**Glycine max LOC100812919 NAB domain-containing protein [I1K6B1]**

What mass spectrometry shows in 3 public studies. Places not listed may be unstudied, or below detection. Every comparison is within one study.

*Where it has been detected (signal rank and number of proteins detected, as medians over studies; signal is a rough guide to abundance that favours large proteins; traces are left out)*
* seed | no. 2200 of 3500 (1 study)
* leaf | no. 3600 of 7200 (1 study)
* root | no. 3800 of 5500 (1 study)

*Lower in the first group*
* flooding (2 days) vs non-flooded, in wild type — roots including hypocotyl of 4-day-old soybean seedlings, cultivar Enrei — 4.3x (n=3)
* flooding (2 days) vs non-flooded, in mutant line — roots including hypocotyl of 4-day-old soybean seedlings, flooding-tolerant mutant line — 2.2x (n=3)